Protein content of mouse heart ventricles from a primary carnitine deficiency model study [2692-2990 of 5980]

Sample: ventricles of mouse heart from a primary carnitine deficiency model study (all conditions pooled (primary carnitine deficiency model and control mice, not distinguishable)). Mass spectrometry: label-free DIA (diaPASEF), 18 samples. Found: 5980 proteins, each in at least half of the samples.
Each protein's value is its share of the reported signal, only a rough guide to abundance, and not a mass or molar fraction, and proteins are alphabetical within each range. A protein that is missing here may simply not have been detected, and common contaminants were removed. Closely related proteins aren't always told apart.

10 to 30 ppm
Aamp (Angio-associated migratory protein) [J3QN89]
Ace (Angiotensin-converting enzyme) [P09470]
Acin1 (Apoptotic chromatin condensation inducer in the nucleus) [Q9JIX8]
Acot11 (Acyl-coenzyme A thioesterase 11) [Q8VHQ9]
Adam10 (Disintegrin and metalloproteinase domain-containing protein 10) [O35598]
Agpat1 (1-acyl-sn-glycerol-3-phosphate acyltransferase alpha) [O35083]
Agps (Alkyldihydroxyacetonephosphate synthase, peroxisomal) [Q8C0I1]
Akt1 (RAC-alpha serine/threonine-protein kinase) [P31750]
Aldoart2 (Fructose-bisphosphate aldolase) [A6ZI47]
Ankrd1 (Ankyrin repeat domain-containing protein 1) [Q9CR42]
Antkmt (Adenine nucleotide translocase lysine N-methyltransferase) [Q501J2]
Antxr2 (Anthrax toxin receptor 2) [Q6DFX2]
Ap1s1 (AP-1 complex subunit sigma-1A) [P61967]
Apod (Apolipoprotein D) [P51910]
Arglu1 (Arginine and glutamate-rich protein 1) [Q3UL36]
Arln (Sarcoplasmic/endoplasmic reticulum calcium ATPase regulator ARLN) [Q99M08]
Armc10 (Armadillo repeat-containing protein 10) [Q9D0L7]
Atp6v0d1 (V-type proton ATPase subunit d 1) [P51863]
Atp6v1c1 (V-type proton ATPase subunit C 1) [Q9Z1G3]
Babam1 (BRISC and BRCA1-A complex member 1) [Q3UI43]
Baz2a (Bromodomain adjacent to zinc finger domain protein 2A) [Q91YE5]
Bclaf1 (Bcl-2-associated transcription factor 1) [Q8K019]
Bzw1 (eIF5-mimic protein 2) [Q9CQC6]
C9 (Complement component C9) [P06683]
Cacnb2 (Voltage-dependent L-type calcium channel subunit beta-2) [Q8CC27]
Cbx1 (Chromobox protein homolog 1) [P83917]
Ccar1 (Cell division cycle and apoptosis regulator protein 1) [Q8CH18]
Ccdc22 (Coiled-coil domain-containing protein 22) [Q9JIG7]
Ccdc25 (Coiled-coil domain-containing protein 25) [Q78PG9]
Ccny (Cyclin-Y) [Q8BGU5]
Ccs (Copper chaperone for superoxide dismutase) [Q9WU84]
Cdc5l (Cell division cycle 5-like protein) [Q6A068]
Cfhr4 (Complement factor H-related 4) [E9Q8B5]
Chchd1 (Small ribosomal subunit protein mS37) [Q9CQA6]
Chmp1a (Charged multivesicular body protein 1a) [Q921W0]
Cnn2 (Calponin-2) [Q08093]
COA4 (Cytochrome c oxidase assembly factor 4 homolog, mitochondrial) [Q8BT51]
Col5a2 (Collagen alpha-2(V) chain) [Q3U962]
Commd6 (COMM domain-containing protein 6) [Q3V4B5]
Copg2 (Coatomer subunit gamma-2) [Q9QXK3]
Cotl1 (Coactosin-like protein) [Q9CQI6]
Cpm (Carboxypeptidase M) [Q80V42]
Creg1 (Protein CREG1) [O88668]
Cyp27a1 (Sterol 26-hydroxylase, mitochondrial) [Q9DBG1]
Cyth1 (Cytohesin-1) [Q9QX11]
D3Ertd751e (UPF0462 protein C4orf33 homolog) [Q8BGN2]
Dbnl (Drebrin-like protein) [Q62418]
Dcaf11 (DDB1- and CUL4-associated factor 11) [Q91VU6]
Dcaf8 (DDB1- and CUL4-associated factor 8) [Q8N7N5]
Dcps (m7GpppX diphosphatase) [Q9DAR7]
Dcun1d1 (DCN1-like protein 1) [Q9QZ73]
Ddah1 (N(G),N(G)-dimethylarginine dimethylaminohydrolase 1) [Q9CWS0]
Dhx29 (ATP-dependent RNA helicase DHX29) [Q6PGC1]
Dip2c (Dip2c protein) [B2RQ71]
Dkc1 (H/ACA ribonucleoprotein complex subunit DKC1) [Q9ESX5]
Dnajc3 (DnaJ homolog subfamily C member 3) [Q91YW3]
Dnajc30 (DnaJ homolog subfamily C member 30, mitochondrial) [P59041]
Dnlz (DNL-type zinc finger protein) [Q9D113]
Dpm1 (Dolichol-phosphate mannosyltransferase subunit 1) [O70152]
Ears2 (Nondiscriminating glutamyl-tRNA synthetase EARS2, mitochondrial) [Q9CXJ1]
Ecm1 (Extracellular matrix protein 1) [Q61508]
Efr3a (Protein EFR3 homolog A) [Q8BG67]
Ehbp1l1 (EH domain-binding protein 1-like protein 1) [Q99MS7]
Eif2b3 (Eukaryotic translation initiation factor 2B, subunit 3) [B1AUN2]
Eif4e3 (Eukaryotic translation initiation factor 4E type 3) [Q9DBB5]
Emc6 (ER membrane protein complex subunit 6) [Q9CQW0]
Ermp1 (Endoplasmic reticulum metallopeptidase 1) [Q3UVK0]
Exoc7 (Exocyst complex component 7) [O35250]
F10 (Coagulation factor X) [O88947]
Faf2 (FAS-associated factor 2) [Q3TDN2]
Fam234a (Protein FAM234A) [Q8C0Z1]
Fam98b (Protein FAM98B) [Q80VD1]
Fbn2 (Fibrillin-2) [Q61555]
Fkbp2 (Peptidyl-prolyl cis-trans isomerase FKBP2) [P45878]
Flii (Protein flightless-1 homolog) [Q9JJ28]
Fmo5 (Flavin-containing monooxygenase 5) [P97872]
Foxred1 (FAD-dependent oxidoreductase domain-containing protein 1) [Q3TQB2]
Gar1 (H/ACA ribonucleoprotein complex subunit 1) [Q9CY66]
Gca (Grancalcin) [Q8VC88]
Gga1 (ADP-ribosylation factor-binding protein GGA1) [Q8R0H9]
Ggt5 (Glutathione hydrolase 5 proenzyme) [Q9Z2A9]
Gnai3 (Guanine nucleotide-binding protein G(i) subunit alpha-3) [Q9DC51]
Gnb3 (Guanine nucleotide-binding protein G(I)/G(S)/G(T) subunit beta-3) [Q61011]
Gng2 (Guanine nucleotide-binding protein G(I)/G(S)/G(O) subunit gamma-2) [P63213]
Gpld1 (Phosphatidylinositol-glycan-specific phospholipase D) [O70362]
Gtf2i (General transcription factor II-I) [Q9ESZ8]
Gucy1a1 (Guanylate cyclase soluble subunit alpha-1) [Q9ERL9]
H2-Q10 (H-2 class I histocompatibility antigen, Q10 alpha chain) [P01898]
Heatr3 (HEAT repeat-containing protein 3) [Q8BQM4]
Hectd1 (E3 ubiquitin-protein ligase HECTD1) [Q69ZR2]
Hexa (Beta-hexosaminidase subunit alpha) [P29416]
Hexb (Beta-hexosaminidase subunit beta) [P20060]
Hif1an (Hypoxia-inducible factor 1-alpha inhibitor) [Q8BLR9]
Hmbs (Porphobilinogen deaminase) [P22907]
Hnrnph2 (Heterogeneous nuclear ribonucleoprotein H2) [P70333]
Hnrnpul1 (Heterogeneous nuclear ribonucleoprotein U-like protein 1) [Q8VDM6]
Homer2 (Homer protein homolog 2) [Q9QWW1]
Hspa13 (Heat shock 70 kDa protein 13) [Q8BM72]
Hspa1b/Hspa1a (Heat shock 70 kDa protein 1B) [P17879]
Hspa2 (Heat shock-related 70 kDa protein 2) [P17156]
Ighv1-11 (Immunoglobulin heavy variable V1-11) [A0A0A6YWI9]
Ighv10-1 (Immunoglobulin heavy variable 10-1) [A0A0B4J1J6]
Ighv5-4 (Immunoglobulin heavy variable 5-4) [A0A075B5P9]
Igtp (Immunity-related GTPase family M protein 3) [Q9DCE9]
Iigp1 (Interferon-inducible GTPase 1) [Q9QZ85]
Il1rap (Interleukin-1 receptor accessory protein) [Q61730]
Inmt (Indolethylamine N-methyltransferase) [P40936]
Ist1 (IST1 homolog) [Q9CX00]
Isyna1 (Inositol-3-phosphate synthase 1) [Q9JHU9]
Itgb8 (Integrin beta-8) [Q0VBD0]
Itm2b (Integral membrane protein 2B) [O89051]
Jagn1 (Protein jagunal homolog 1) [Q5XKN4]
Kcnj5 (G protein-activated inward rectifier potassium channel 4) [P48545]
Kctd12 (BTB/POZ domain-containing protein KCTD12) [Q6WVG3]
Kpna4 (Importin subunit alpha-3) [O35343]
Lcp1 (Plastin-2) [Q61233]
Ldah (Lipid droplet-associated hydrolase) [Q8BVA5]
Lhpp (Phospholysine phosphohistidine inorganic pyrophosphate phosphatase) [Q9D7I5]
Lias (Lipoyl synthase, mitochondrial) [Q99M04]
Limd1 (LIM domain-containing protein 1) [Q9QXD8]
Lrp1 (Prolow-density lipoprotein receptor-related protein 1) [Q91ZX7]
Lrrc20 (Leucine-rich repeat-containing protein 20) [Q8CI70]
Lrrfip2 (Leucine-rich repeat flightless-interacting protein 2) [A0A1L1SSC0]
Lsm7 (U6 snRNA-associated Sm-like protein LSm7) [Q9CQQ8]
M6pr (Cation-dependent mannose-6-phosphate receptor) [P24668]
Manba (Beta-mannosidase) [Q8K2I4]
Maoa (Amine oxidase [flavin-containing] A) [Q64133]
Map2k3 (Dual specificity mitogen-activated protein kinase kinase 3) [O09110]
Map3k3 (Mitogen-activated protein kinase kinase kinase 3) [Q61084]
Mcpt4 (Mast cell protease 4) [P21812]
Mlf2 (Myeloid leukemia factor 2) [Q99KX1]
Mrc1 (Macrophage mannose receptor 1) [Q61830]
Mrm1 (rRNA methyltransferase 1, mitochondrial) [Q99J25]
Mrpl20 (Large ribosomal subunit protein bL20m) [Q9CQL4]
Mrpl49 (Large ribosomal subunit protein mL49) [Q9CQ40]
Mrps12 (Small ribosomal subunit protein uS12m) [O35680]
Mrps2 (Small ribosomal subunit protein uS2m) [Q924T2]
Mtg1 (Mitochondrial ribosome-associated GTPase 1) [Q8R2R6]
Mtor (Serine/threonine-protein kinase mTOR) [Q9JLN9]
Mtus2 (Microtubule-associated tumor suppressor candidate 2 homolog) [Q3UHD3]
Mup2 (Major urinary protein 2) [P11589]
Mustn1 (Musculoskeletal embryonic nuclear protein 1) [Q99JI1]
Mybbp1a (Myb-binding protein 1A) [Q7TPV4]
Mybphl (Myosin-binding protein H-like) [Q5FW53]
Nap1l1 (Nucleosome assembly protein 1-like 1) [P28656]
Nck1 (SH2/SH3 adapter protein Nck1) [Q99M51]
Nek9 (Serine/threonine-protein kinase Nek9) [Q8K1R7]
Nif3l1 (NIF3-like protein 1) [Q9EQ80]
Nop56 (Nucleolar protein 56) [Q9D6Z1]
Nop58 (Nucleolar protein 58) [Q6DFW4]
Nos3 (Nitric oxide synthase 3) [P70313]
Npc2 (NPC intracellular cholesterol transporter 2) [Q9Z0J0]
Npr3 (Atrial natriuretic peptide receptor 3) [P70180]
Nrp1 (Neuropilin-1) [P97333]
Nt5c (5'(3')-deoxyribonucleotidase, cytosolic type) [Q9JM14]
Nudt12 (NAD-capped RNA hydrolase NUDT12) [Q9DCN1]
Nudt13 (NAD(P)H pyrophosphatase NUDT13, mitochondrial) [Q8JZU0]
Nudt21 (Cleavage and polyadenylation specificity factor subunit 5) [Q9CQF3]
Nudt9 (ADP-ribose pyrophosphatase, mitochondrial) [Q8BVU5]
Numb (Protein numb homolog) [Q9QZS3]
Nup205 (Nucleoporin 205) [A0A0J9YUD5]
Osbpl6 (Oxysterol-binding protein-related protein 6) [Q8BXR9]
Otud4 (OTU domain-containing protein 4) [B2RRE7]
Otulin (Ubiquitin thioesterase otulin) [Q3UCV8]
P4ha1 (Prolyl 4-hydroxylase subunit alpha-1) [Q60715]
Pak2 (Serine/threonine-protein kinase PAK 2) [Q8CIN4]
Pcmtd1 (Protein-L-isoaspartate O-methyltransferase domain-containing protein 1) [P59913]
Pcnp (PEST proteolytic signal-containing nuclear protein) [Q6P8I4]
Pde6d (Retinal rod rhodopsin-sensitive cGMP 3',5'-cyclic phosphodiesterase subunit delta) [O55057]
Pdlim3 (PDZ and LIM domain protein 3) [O70209]
Pex11b (Peroxisomal membrane protein 11B) [Q9Z210]
Pex14 (Peroxisomal membrane protein PEX14) [Q9R0A0]
Pex19 (Peroxisomal biogenesis factor 19) [Q8VCI5]
Pfkfb1 (6-phosphofructo-2-kinase/fructose-2,6-bisphosphatase 1) [P70266]
Pgs1 (CDP-diacylglycerol--glycerol-3-phosphate 3-phosphatidyltransferase, mitochondrial) [Q8BHF7]
Phldb1 (Pleckstrin homology-like domain family B member 1) [Q6PDH0]
Pigs (GPI-anchor transamidase component PIGS) [Q6PD26]
Plbd1 (Phospholipase B-like 1) [Q8VCI0]
Plcb4 (1-phosphatidylinositol 4,5-bisphosphate phosphodiesterase) [Q91UZ1]
Plcd1 (1-phosphatidylinositol 4,5-bisphosphate phosphodiesterase delta-1) [Q8R3B1]
Plod1 (Procollagen-lysine,2-oxoglutarate 5-dioxygenase 1) [Q9R0E2]
Plpp3 (Phospholipid phosphatase 3) [Q99JY8]
Ppih (Peptidyl-prolyl cis-trans isomerase H) [Q9D868]
Ppp1cc (Serine/threonine-protein phosphatase PP1-gamma catalytic subunit) [P63087]
Ppp1r12c (Protein phosphatase 1 regulatory subunit 12C) [Q3UMT1]
Ppp2r5c (Serine/threonine-protein phosphatase 2A 56 kDa regulatory subunit gamma isoform) [Q60996]
Ppp3cb (Serine/threonine-protein phosphatase 2B catalytic subunit beta isoform) [P48453]
Ppp6r1 (Serine/threonine-protein phosphatase 6 regulatory subunit 1) [Q7TSI3]
Ppp6r3 (Serine/threonine-protein phosphatase 6 regulatory subunit 3) [Q922D4]
Prkca (Protein kinase C alpha type) [P20444]
Prpf8 (Pre-mRNA-processing-splicing factor 8) [Q99PV0]
Prr14 (Proline-rich protein 14) [Q7TPN9]
Psip1 (PC4 and SFRS1-interacting protein) [Q99JF8]
Psmb8 (Proteasome subunit beta type-8) [P28063]
Psme4 (Proteasome activator complex subunit 4) [Q5SSW2]
Psmg1 (Proteasome assembly chaperone 1) [Q9JK23]
Ptbp1 (Polypyrimidine tract-binding protein 1) [P17225]
Ptbp2 (Polypyrimidine tract-binding protein 2) [Q91Z31]
Ptprm (Receptor-type tyrosine-protein phosphatase mu) [P28828]
Ptrh2 (Peptidyl-tRNA hydrolase 2, mitochondrial) [Q8R2Y8]
Puf60 (Poly(U)-binding-splicing factor PUF60) [Q3UEB3]
Pxn (Paxillin) [Q8VI36]
Pycr3 (Pyrroline-5-carboxylate reductase 3) [Q9DCC4]
Q9CWB7 (Glutaredoxin-like protein C5orf63 homolog)
Qsox1 (Sulfhydryl oxidase 1) [Q8BND5]
Rab11fip5 (Rab11 family-interacting protein 5) [Q8R361]
Rab22a (Ras-related protein Rab-22A) [P35285]
Rab3gap1 (Rab3 GTPase-activating protein catalytic subunit) [Q80UJ7]
Rab8b (Ras-related protein Rab-8B) [P61028]
Rap1gds1 (Rap1 GTPase-GDP dissociation stimulator 1) [E9Q912]
Rftn1 (Raftlin) [Q6A0D4]
Rock1 (Rho-associated protein kinase 1) [P70335]
Rps6ka3 (Ribosomal protein S6 kinase alpha-3) [P18654]
RtcA (RNA 3'-terminal phosphate cyclase) [Q9D7H3]
Sae1 (SUMO-activating enzyme subunit 1) [Q9R1T2]
Sap18 (Histone deacetylase complex subunit SAP18) [O55128]
Sart3 (Spliceosome associated factor 3, U4/U6 recycling protein) [Q9JLI8]
Sbk2 (Serine/threonine-protein kinase SBK2) [P0C5K1]
Sdhaf1 (Succinate dehydrogenase assembly factor 1, mitochondrial) [Q3U276]
Sdsl (Serine dehydratase-like) [Q8R238]
Sec63 (Translocation protein SEC63 homolog) [Q8VHE0]
Selenom (Selenoprotein M) [Q8VHC3]
Selenos (Selenoprotein S) [Q9BCZ4]
Sephs1 (Selenide, water dikinase 1) [Q8BH69]
Serpina3m (Serine protease inhibitor A3M) [Q03734]
Serpinb1a (Leukocyte elastase inhibitor A) [Q9D154]
Serpind1 (Heparin cofactor 2) [P49182]
Sf3a2 (Splicing factor 3A subunit 2) [Q62203]
Sf3b1 (Splicing factor 3B subunit 1) [Q99NB9]
Sfxn1 (Sideroflexin-1) [Q99JR1]
Sgpl1 (Sphingosine-1-phosphate lyase 1) [Q8R0X7]
Shmt1 (Serine hydroxymethyltransferase, cytosolic) [P50431]
Shroom4 (Protein Shroom4) [Q1W617]
Sik3 (Serine/threonine-protein kinase SIK3) [Q6P4S6]
Sirt2 (NAD-dependent protein deacetylase sirtuin-2) [Q8VDQ8]
Sirt4 (NAD-dependent protein lipoamidase sirtuin-4, mitochondrial) [Q8R216]
Skic3 (Superkiller complex protein 3) [F8VPK0]
Smarca5 (SWI/SNF-related matrix-associated actin-dependent regulator of chromatin subfamily A member 5) [Q91ZW3]
Smarcc2 (SWI/SNF complex subunit SMARCC2) [Q6PDG5]
Smc1a (Structural maintenance of chromosomes protein 1A) [Q9CU62]
Smu1 (WD40 repeat-containing protein SMU1) [Q3UKJ7]
Snap29 (Synaptosomal-associated protein 29) [Q9ERB0]
Snapin (SNARE-associated protein Snapin) [Q9Z266]
Snrpd1 (Small nuclear ribonucleoprotein Sm D1) [P62315]
Snx27 (Sorting nexin-27) [Q3UHD6]
Sod3 (Extracellular superoxide dismutase [Cu-Zn]) [O09164]
Spryd7 (SPRY domain-containing protein 7) [Q3TFQ1]
Srp68 (Signal recognition particle subunit SRP68) [Q8BMA6]
Srp72 (Signal recognition particle subunit SRP72) [F8VQC1]
Stard10 (START domain-containing protein 10) [Q9JMD3]
Stat1 (Signal transducer and activator of transcription 1) [P42225]
Stk38 (Serine/threonine-protein kinase 38) [Q91VJ4]
Strip2 (Striatin-interacting proteins 2) [Q8C9H6]
Strn4 (Striatin-4) [P58404]
Stt3b (Dolichyl-diphosphooligosaccharide--protein glycosyltransferase subunit STT3B) [Q3TDQ1]
Stx8 (Syntaxin-8) [O88983]
Stxbp3 (Syntaxin-binding protein 3) [Q60770]
Sun1 (SUN domain-containing protein 1) [Q9D666]
Tap2 (Antigen peptide transporter 2) [P36371]
Tbc1d4 (TBC1 domain family member 4) [Q8BYJ6]
Tbcc (Tubulin-specific chaperone C) [Q8VCN9]
Tbk1 (Serine/threonine-protein kinase TBK1) [Q9WUN2]
Tcp11l2 (T-complex protein 11-like protein 2) [Q8K1H7]
Tfb1m (Dimethyladenosine transferase 1, mitochondrial) [Q8JZM0]
Thnsl1 (Threonine synthase-like 1) [Q8BH55]
Thnsl2 (Threonine synthase-like 2) [Q80W22]
Tmem135 (Transmembrane protein 135) [Q9CYV5]
Tmem167a (Protein kish-A) [Q9CR64]
Tmem43 (Transmembrane protein 43) [Q9DBS1]
Tnks1bp1 (182 kDa tankyrase-1-binding protein) [P58871]
Tor1aip1 (Torsin-1A-interacting protein 1) [Q921T2]
Tor1b (Torsin-1B) [Q9ER41]
Tpd52 (Tumor protein D52) [Q62393]
Tpr (Nucleoprotein TPR) [F6ZDS4]
Tprg1l (Tumor protein p63-regulated gene 1-like protein) [Q9DBS2]
Trappc1 (Trafficking protein particle complex subunit 1) [Q5NCF2]
Trappc12 (Trafficking protein particle complex subunit 12) [Q8K2L8]
Trappc4 (Trafficking protein particle complex subunit 4) [Q9ES56]
Trim55 (Tripartite motif-containing 55) [G3X8Y1]
Trip6 (Thyroid receptor-interacting protein 6) [Q9Z1Y4]
Tsnax (Translin-associated protein X) [Q9QZE7]
Ttc1 (Tetratricopeptide repeat protein 1) [Q91Z38]
Tubb2b (Tubulin beta-2B chain) [Q9CWF2]
U2af1 (Splicing factor U2AF 35 kDa subunit) [Q9D883]
Uba7 (Ubiquitin-like modifier-activating enzyme 7) [Q9DBK7]
Ube2g1 (Ubiquitin-conjugating enzyme E2 G1) [P62254]
Ube2v1 (Ubiquitin-conjugating enzyme E2 variant 1) [Q9CZY3]
Ube2z (Ubiquitin-conjugating enzyme E2 Z) [Q3UE37]
Ubqln1 (Ubiquilin-1) [Q8R317]
Ubxn6 (UBX domain-containing protein 6) [Q99PL6]
Usp10 (Ubiquitin carboxyl-terminal hydrolase 10) [P52479]
Vamp8 (Vesicle-associated membrane protein 8) [O70404]
Wdr77 (Methylosome protein WDR77) [Q99J09]
Wnk1 (Serine/threonine-protein kinase WNK1) [P83741]
Wnk2 (Serine/threonine-protein kinase WNK2) [Q3UH66]
Xpo7 (Exportin-7) [Q9EPK7]
Ythdf3 (YTH domain-containing family protein 3) [Q8BYK6]
Zfp275 (Zinc finger protein 275) [G3X904]
Zfr (Zinc finger RNA-binding protein) [O88532]